Pogz (Pogo transposable element with ZNF domain), Mus musculus [Q8BZH4]

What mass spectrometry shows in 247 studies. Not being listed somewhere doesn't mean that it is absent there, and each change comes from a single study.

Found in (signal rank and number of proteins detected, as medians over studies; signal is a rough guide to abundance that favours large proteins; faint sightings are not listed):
• embryo head; no. 800 of 7400 (1 study)
• MH22a cells; no. 840 of 6300 (1 study)
• cortical neurons (Mus musculus with West Nile virus); no. 800 of 4800 (1 study)
• retinal progenitor cells; no. 840 of 4700 (1 study)
• ML-1 cells; no. 1000 of 7000 (1 study)
• Th17 cells; no. 1000 of 6000 (1 study)
• spermatogonia; no. 1100 of 5900 (2 studies, 1000 to 1200)
• mIMCD-3 cells; no. 1000 of 4700 (1 study)
• muscle stem cells; no. 1300 of 5900 (2 studies, 560 to 2100)
• anterior presomitic mesoderm; no. 1600 of 7500 (1 study)
• somites; no. 1700 of 7500 (1 study)
• posterior presomitic mesoderm; no. 1700 of 7400 (1 study)
• neocortex; no. 1400 of 5100 (1 study)
• NSC-34 cells; no. 1600 of 6300 (1 study)
• spinal cord stem cell cultures; no. 1500 of 4900 (1 study)
• γδT17 cells; no. 1600 of 6100 (1 study)
• B16-F10 cells; no. 1800 of 7400 (1 study)
• gastruloids; no. 1500 of 5000 (1 study)
• CGR8 cells; no. 1700 of 6000 (1 study)
• lung tumor; no. 1400 of 4400 (1 study)
• head; no. 1700 of 5800 (1 study)
• embryo; no. 1700 of 5700 (1 study)
• inhibitory forebrain neurons; no. 1400 of 3800 (1 study)
• blood progenitor cells; no. 2100 of 8300 (1 study)
• neural stem cells; no. 1900 of 6500 (2 studies, 1800 to 2100)
• embryonic stem cells; no. 1700 of 5100 (20 studies, middle half 1500 to 2200)
• B cells; no. 1900 of 6000 (3 studies, 1200 to 2400)
• neural retina; no. 2000 of 6200 (2 studies, 1800 to 2100)
• cortical neurons; no. 1900 of 5800 (6 studies, 840 to 3000)
• Neuro-2a cells; no. 2100 of 6900 (3 studies, 2000 to 2900)
• forebrain excitatory neurons; no. 1700 of 4700 (1 study)
• preMegE bone marrow progenitors; no. 1700 of 4200 (1 study)
• bone marrow pro/pre-B cells; no. 1700 of 4200 (1 study)
• KP-1 cells; no. 1600 of 3600 (1 study)
• lymph node T cells; no. 2200 of 7000 (1 study)
• spleen B cells; no. 2100 of 5900 (2 studies, 2000 to 2100)
• LLC cells; no. 2000 of 5500 (1 study)
• pluripotent stem cells; no. 2300 of 7000 (1 study)
• MutuDC cells; no. 2200 of 6400 (1 study)
• activated B cells; no. 2400 of 7800 (2 studies, 2400 to 2500)
• preCFU-E bone marrow progenitors; no. 1900 of 4400 (1 study)
• KPK cells; no. 1700 of 3700 (1 study)
• B16 cells; no. 2200 of 5600 (1 study)
• mini-oocytes; no. 2300 of 6000 (1 study)
• Th2 cells; no. 2600 of 7200 (2 studies, 1800 to 3300)
• MIN6 cells; no. 2800 of 8300 (1 study)
• iKras PDAC cells; no. 2200 of 5100 (1 study)
• naive CD4+ T cells; no. 2000 of 4200 (2 studies, 1400 to 2700)
• T cells; no. 2600 of 6800 (2 studies, 1800 to 3300)
• kidney glomerulus; no. 3000 of 8800 (1 study)
• activated CD4+ T cells; no. 2200 of 4800 (1 study)
• blood myeloid cells; no. 2500 of 6000 (1 study)
• primary myoblasts; no. 2300 of 5000 (2 studies, 2200 to 2400)
• bone marrow-derived macrophages; no. 2900 of 8000 (2 studies, 2500 to 3300)
• hepatoma cells; no. 3000 of 8600 (1 study)
• colon epithelium (Mus musculus with Citrobacter rodentium); no. 2600 of 6300 (1 study)
• E0771 cells; no. 2500 of 6000 (1 study)
• NIH-3T3 cells; no. 2600 of 6200 (4 studies, 2300 to 3800)
• GT1-7 cells; no. 2200 of 4200 (1 study)
• IMG microglial cells; no. 2900 of 7700 (2 studies, 1800 to 4100)
• naive CD8+ T cells; no. 2300 of 4700 (2 studies, 2300 to 2400)
• microglia; no. 2800 of 7000 (5 studies, 2700 to 3200)
• fetal liver HSPCs; no. 2100 of 3800 (1 study)
• podocytes; no. 3000 of 7400 (1 study)
• astrocytes; no. 2900 of 6800 (2 studies, 2700 to 3200)
• retina; no. 2700 of 5800 (5 studies, 2000 to 3600)
• N9 microglia; no. 2900 of 6300 (1 study)
• thymus; no. 3300 of 7900 (2 studies, 2500 to 4000)
• cardiac outflow tract; no. 3000 of 6200 (1 study)
• C2C12 cells; no. 3200 of 7200 (1 study)
• glomeruli; no. 3700 of 9700 (1 study)
• CD8+ T cells; no. 3100 of 6800 (9 studies, middle half 2000 to 3300)
• embryonic fibroblasts; no. 3100 of 6600 (14 studies, middle half 2600 to 3800)
• ovary; no. 3200 of 6900 (2 studies)
• cortical astrocytes; no. 3100 of 6500 (1 study)
• spinal cord neural stem cells; no. 2900 of 5400 (1 study)
• J774A.1 cells; no. 3000 of 5900 (1 study)
• CD4+ T cells; no. 3300 of 7100 (7 studies, 2000 to 3900)
• cortical cultures (Mus musculus with Human alphaherpesvirus 1); no. 2500 of 4100 (1 study)
• neuroblastoma tumor; no. 3600 of 8200 (2 studies, 3300 to 3900)
• cortical GFP-negative cells; no. 2500 of 3900 (2 studies, 2000 to 3000)
• fibroblasts; no. 3200 of 6400 (2 studies, 2200 to 4200)
• BMA3.1A7 cells; no. 3000 of 5500 (1 study)
• cytotoxic T cells; no. 3300 of 6700 (4 studies, 3100 to 4100)
• kidney; no. 4000 of 9400 (2 studies, 3700 to 4300)
• immortalized bone marrow-derived macrophages; no. 3200 of 5700 (2 studies, 3100 to 3300)
• Ba/F3 cells; no. 3200 of 5300 (2 studies, 2900 to 3400)
• hippocampus; no. 3800 of 7700 (3 studies, 2800 to 4200)
• cortical cultures; no. 2900 of 4200 (1 study)
• lung adenocarcinoma cells; no. 3300 of 5500 (1 study)
• T-cell blasts; no. 2800 of 4100 (1 study)
• intestinal organoids; no. 3200 of 5300 (2 studies, 2600 to 3900)
• blastocyst; no. 3000 of 4400 (3 studies, 2500 to 4100)
• brain endothelial cells; no. 3600 of 6400 (2 studies, 3400 to 3700)
• brain; no. 3900 of 7600 (10 studies, middle half 3500 to 4800)
• LM3 cells; no. 3500 of 5800 (1 study)
• cerebellum; no. 3800 of 6900 (3 studies, 1600 to 4000)
• forebrain; no. 4000 of 7600 (1 study)
• hepatocytes; no. 3900 of 7100 (2 studies, 3700 to 4100)
• natural killer cells; no. 3200 of 4600 (1 study)
• RAW264.7 cells; no. 3500 of 5500 (2 studies, 3400 to 3600)
• primary neurons; no. 4500 of 9200 (1 study)
• liver; no. 4200 of 7900 (4 studies, 2800 to 4800)
• immortalized macrophages; no. 3300 of 4900 (1 study)
• colon epithelial cells; no. 3900 of 6800 (3 studies, 3000 to 4400)
• intestinal epithelial cells; no. 4100 of 7300 (1 study)
• glomerulus; no. 3800 of 6200 (4 studies, 1900 to 4100)
• MEF cells; no. 3400 of 5100 (1 study)
• thalamus; no. 4500 of 8800 (1 study)
• testis; no. 4400 of 8400 (3 studies, 2500 to 6500)
• AML cells; no. 3700 of 5600 (1 study)
• lung; no. 4500 of 8400 (5 studies, 3000 to 6600)
• BV-2 cells; no. 3900 of 6200 (3 studies, 2900 to 4900)
• pancreatic cancer organoids; no. 3500 of 5100 (1 study)
• pancreatic islets; no. 4600 of 8500 (2 studies, 4200 to 4900)
• pancreatic epithelial cells; no. 3700 of 5400 (1 study)
• spleen; no. 4400 of 7800 (8 studies, middle half 4100 to 4900)
• hematopoietic progenitor cells; no. 4200 of 6600 (1 study)
• cerebral cortex; no. 4200 of 6600 (3 studies, 1300 to 4600)
• round spermatids; no. 4400 of 7000 (1 study)
• spinal cord macrophages; no. 4800 of 8400 (1 study)
• spermatocytes; no. 4300 of 7000 (1 study)
• heart; no. 4300 of 6500 (2 studies, 3900 to 4700)
• pancreatic cancer cells; no. 4500 of 7100 (1 study)
• stomach; no. 4700 of 7700 (2 studies, 4500 to 4900)
• mast cells; no. 4400 of 6600 (1 study)
• splenic red pulp macrophages; no. 4400 of 6400 (1 study)
• prefrontal cortex; no. 4300 of 6200 (1 study)
• large intestine; no. 5100 of 7300 (1 study)
• Hepa 1-6 cells; no. 5200 of 7800 (1 study)
• thoracic aorta; no. 5300 of 7900 (1 study)
• colon; no. 6200 of 9400 (2 studies, 6100 to 6400)

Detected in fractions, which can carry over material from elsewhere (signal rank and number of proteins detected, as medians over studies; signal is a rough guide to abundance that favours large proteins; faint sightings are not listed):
• forebrain excitatory neurons, nucleus; no. 220 of 2100 (1 study)
• pluripotent stem cells, chromatin; no. 510 of 5600 (1 study)
• embryonic stem cells, mitotic chromosomes; no. 430 of 3100 (1 study)
• C2C12 cells, nucleus; no. 630 of 5800 (1 study)
• early differentiated embryonic stem cells, chromatin; no. 560 of 4200 (1 study)
• embryonic stem cells, nucleus; no. 620 of 4900 (2 studies, 350 to 880)
• brain, pericentric heterochromatin; no. 490 of 2800 (1 study)
• embryonic stem cells, chromatin; no. 560 of 3500 (5 studies, 450 to 870)
• epiblast stem cells, chromatin; no. 610 of 4000 (1 study)
• mesothelial cells, membranes; no. 1200 of 6000 (1 study)
• embryonic stem cells, nuclear extract; no. 970 of 3800 (1 study)

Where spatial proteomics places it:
• nucleus, including nuclear pore complex; cortical neurons

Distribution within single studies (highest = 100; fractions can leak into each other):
• microglia 100, BV-2 cells 22, cultured microglia 12
• fractions of neural stem cells: nucleus 100, whole 21, cytosol 4

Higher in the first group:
• blastocyst vs full-grown oocyte, in blastocysts from C57BL/6J female x PWK/PhJ male mice, cultured in vitro from 8-cell embryos vs full-grown oocytes of C57BL/6J female mice: quantified only in Blastocyst (n=2)
• CYLD-deficient vs wild-type, day 4 of reprogramming, in mouse embryonic fibroblasts and early iPSC colonies during reprogramming with Yamanaka factors: 2x (n=3)
• LPS (24 h) vs untreated, in immortalized mouse macrophages (wild type): 1.6x (n=3)
• round spermatids vs late diplotene spermatocytes, in sorted male germ cells from mouse testis: 1.8x (n=3)
• zygotene vs leptotene spermatocytes, in sorted male germ cells from mouse testis: 2.6x (n=3)
• early pachytene vs zygotene spermatocytes, in sorted male germ cells from mouse testis: 1.6x (n=3)

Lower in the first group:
• anti-CD40 (40 h) vs naive, in B cells purified from lymph nodes of adult C57BL/6 mice: 1.5x (n=3)
• anti-CD40 + IL-4 (40 h) vs naive, in B cells purified from lymph nodes of adult C57BL/6 mice: 1.6x (n=3)
• anti-IgM + anti-CD40 (40 h) vs naive, in B cells purified from lymph nodes of adult C57BL/6 mice: 1.5x (n=3)
• anti-IgM + anti-CD40 + IL-4 (40 h) vs naive, in B cells purified from lymph nodes of adult C57BL/6 mice: 1.6x (n=3)
• anti-IgM + IL-4 (40 h) vs naive, in B cells purified from lymph nodes of adult C57BL/6 mice: 1.5x (n=3)
• Compound 27 Elovl1 inhibitor (7 days) vs vehicle, in membrane fraction of bone marrow cells from INR leukemic mice co-cultured with bone marrow endothelial cells: 2.4x (n=3)
• 4 weeks vs 1 week of age, in brain of C57BL/6J mice: 2.3x (n=9)
• differentiated enterocyte-like state (Wnt inhibition with IWP-2) vs crypt-like state (Wnt stimulation with CHIR99021), in mini-gut organoids grown from mouse Lgr5+ intestinal stem cells in Matrigel: 2x (n=3)
• differentiated (Wnt inhibition, IWP-2) vs crypt-like (Wnt stimulation, CHIR99021), in mini-gut organoids grown in Matrigel from mouse Lgr5+ intestinal stem cells: 2x (n=3)
• 4 weeks vs 1 week of age, in kidney of C57BL/6J mice: 2.5x (n=10)
• postnatal day 1 vs embryonic day 15.5, wild type, in whole lenses of postnatal day 1 C57BL/6J mice vs whole lenses of embryonic day 15.5 C57BL/6J mice: 1.4x (n=3)
• IL-4 vs untreated, in cultured primary mouse mast cells: 1.5x (n=4)
• IgE and IL-4 vs untreated, in cultured primary mouse mast cells: 1.7x (n=4)
• postnatal day 5 vs day 2, in oocytes isolated from mouse ovaries: 2.9x (n=6)
• postnatal day 10 vs day 5, in oocytes isolated from mouse ovaries: 1.8x (n=6)

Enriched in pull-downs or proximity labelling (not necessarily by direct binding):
• HA-IKZF1 wild-type pull-down vs control cells pull-down, in anti-HA pull-downs from mouse B3 pre-B cells: 14x (n=3)
• MECP2 BioID pull-down vs luciferase BioID control, in BioID streptavidin pull-downs from cultured mouse cortical neurons: 3.2x (n=3)
• CBX1 reader-BASU pull-down vs nuclear BASU alone, in streptavidin pull-downs of nuclear lysates from mouse embryonic stem cells expressing BASU-tagged constructs: 4.2x (n=4)
• CBX7 reader-BASU pull-down vs nuclear BASU alone, in streptavidin pull-downs of nuclear lysates from mouse embryonic stem cells expressing BASU-tagged constructs: 2.5x (n=4)
• MBD1 MBD reader-BASU pull-down vs nuclear BASU alone, in streptavidin pull-downs of nuclear lysates from mouse embryonic stem cells expressing BASU-tagged constructs: 2.1x (n=4)
• BirA*-LSD1 pull-down vs BirA*-NLS, before retinoic acid, in streptavidin pull-downs from mouse embryonic stem cells stably expressing BirA* fusion proteins: 9.5x (n=4)
• BirA*-LSD1 pull-down vs BirA*-NLS, retinoic acid for 24 h, in streptavidin pull-downs from mouse embryonic stem cells stably expressing BirA* fusion proteins: 7.6x (n=4)
• BirA*-LSD1 pull-down vs BirA*-NLS, retinoic acid for 66 h, in streptavidin pull-downs from mouse embryonic stem cells stably expressing BirA* fusion proteins: 6.3x (n=4)
• H3K9me3-targeted ProtA-Turbo vs IgG-targeted control, in Suv39h wild-type cells, in streptavidin pull-downs after antibody-targeted ProtA-Turbo biotinylation in mouse embryonic stem cells: 3.5x (n=2)
• H3K9me3-targeted ProtA-Turbo vs IgG-targeted control, in Suv39h1/2 double knockout cells, in streptavidin pull-downs after antibody-targeted ProtA-Turbo biotinylation in mouse embryonic stem cells: 2.8x (n=3)
• Flag-SUZ12-L pull-down vs untagged Suz12 knockout, in anti-FLAG pull-downs from nuclear extracts of mouse embryonic stem cells: 13x (n=3)
• BRD2 (anti-mAID) pull-down vs IgG control, in anti-mAID pull-downs from nuclear extracts of mouse embryonic stem cells with endogenous BRD2-mAID-V5: quantified only in BRD2 pull-down (n=3)
• KLF5 antibody pull-down vs IgG control, in anti-KLF5 and control IgG immunoprecipitations from mouse E14 embryonic stem cells: quantified only in ESC KLF5 (n=3)
• MCM2-TurboID pull-down vs control, in streptavidin pull-downs of biotinylated proteins from S-phase synchronized mouse NIH3T3 cells: quantified only in MCM2 (n=2)
• POLE3-TurboID pull-down vs control, in streptavidin pull-downs of biotinylated proteins from S-phase synchronized mouse NIH3T3 cells: quantified only in POLE3 (n=2)
• POLE4-TurboID pull-down vs control, in streptavidin pull-downs of biotinylated proteins from S-phase synchronized mouse NIH3T3 cells: quantified only in POLE4 (n=2)
• Foxl2 ChIP-SICAP vs no-antibody control, in ovaries of adult mice, chromatin pull-downs: quantified only in Foxl2 ChIP (n=2)
• KLF5 antibody pull-down vs IgG control, in anti-KLF5 and control IgG immunoprecipitations from mouse trophoblast stem cells: quantified only in TSC KLF5 (n=3)

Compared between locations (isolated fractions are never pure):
• pericentric heterochromatin vs whole nuclei, brain, in Mus musculus brain: 9.1x higher (n=3)
• GFP-positive interneurons vs GFP-negative cells, both sham, in Mus musculus: 2.1x higher (n=6)
• kidney vs brain, in Mus musculus: 1.4x lower (n=2)
• pericentric heterochromatin vs whole nuclei, liver, in Mus musculus liver: 20x higher (n=3)
• nucleus vs whole cell input, in mouse neural stem cells: 4.9x higher (n=4)
• nucleus vs cytosol, in mouse neural stem cells: 28x higher (n=4)

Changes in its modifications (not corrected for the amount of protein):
• S1334 phosphorylation (Q8BZH4): Ybx1 shRNA knockdown vs non-targeting shRNA, in mouse Ba/F3 pro-B cells expressing JAK2 V617F: 1.5x lower (n=4)
• S329 phosphorylation (Q8BZH4): dexamethasone vs untreated, both insulin-stimulated, in mouse 3T3-L1 adipocytes differentiated in culture: 4.1x lower (n=4)
• S329 phosphorylation (Q8BZH4): etoposide (0.5 µM, 4 h) vs untreated, in mouse embryonic stem cells grown in SILAC medium: 1.9x lower (n=2)
• S333 phosphorylation (Q8BZH4): etoposide (0.5 µM, 4 h) vs untreated, in mouse embryonic stem cells grown in SILAC medium: 1.8x lower (n=2)
• S421 phosphorylation (Q8BZH4): ruxolitinib and EPO vs EPO alone, wild-type JAK2, in mouse Ba/F3 pro-B cells expressing JAK2: 1.5x lower (n=4)
• S442 phosphorylation (Q8BZH4): ruxolitinib and EPO vs EPO alone, wild-type JAK2, in mouse Ba/F3 pro-B cells expressing JAK2: 1.7x higher (n=4)
• S442 phosphorylation (Q8BZH4): Ybx1 shRNA knockdown vs non-targeting shRNA, in mouse Ba/F3 pro-B cells expressing JAK2 V617F: 1.8x higher (n=4)
• S442 phosphorylation (Q8BZH4): 72 h of epiblast-like cell induction vs untreated, in mouse embryonic stem cells (E14TG2a) differentiated towards epiblast-like cells: 6.3x higher (n=4)